## TTC1, tetratricopeptide repeat domain 1 in Equus caballus

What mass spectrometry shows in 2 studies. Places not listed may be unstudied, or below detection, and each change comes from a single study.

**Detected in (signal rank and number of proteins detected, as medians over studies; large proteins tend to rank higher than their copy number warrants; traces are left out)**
• right atrium [rank 2100 of 4800 (1 study)]
• right ventricle [rank 2200 of 4600 (1 study)]
• left atrium [rank 2200 of 4500 (1 study)]
• left ventricle [rank 2300 of 4500 (1 study)]
• superficial digital flexor tendon [rank 2500 of 4600 (1 study)]
• common digital extensor tendon [rank 2600 of 3800 (1 study)]